**Anti-HA pull-downs of unliganded HA-tagged progesterone receptor versus uninduced controls in human T47DC42 breast cancer cells**

These are human T47DC42 breast cancer cells, a receptor-negative offshoot of T47D, engineered to express HA-tagged progesterone receptor A or B when doxycycline is added. After a day of induction and no hormone, receptor complexes were captured with an anti-HA antibody. Uninduced cells processed the same way give the background of non-specific binding. The PRA and PRB pull-downs are combined in this comparison.

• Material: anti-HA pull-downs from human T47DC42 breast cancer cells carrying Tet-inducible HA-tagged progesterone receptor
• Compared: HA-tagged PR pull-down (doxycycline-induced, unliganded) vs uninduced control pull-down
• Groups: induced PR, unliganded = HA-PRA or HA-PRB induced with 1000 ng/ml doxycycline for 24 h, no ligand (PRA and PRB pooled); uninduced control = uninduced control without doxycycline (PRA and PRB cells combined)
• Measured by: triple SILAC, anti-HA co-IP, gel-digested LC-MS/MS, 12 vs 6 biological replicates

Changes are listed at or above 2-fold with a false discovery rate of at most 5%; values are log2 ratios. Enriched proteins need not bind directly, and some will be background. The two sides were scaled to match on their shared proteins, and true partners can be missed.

Of 297 proteins tested, 2 were enriched.

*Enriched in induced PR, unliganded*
• PGR	+3.0, 12/12 agree, q=0.01
• HSP90AB1	+2.6, 12/12 agree, q=0.01

Besides the tagged progesterone receptor bait, HSP90-beta is enriched. This fits the textbook picture that unliganded steroid receptors are held in a complex with HSP90 chaperones. Partners specific to either isoform cannot be resolved because the two are pooled.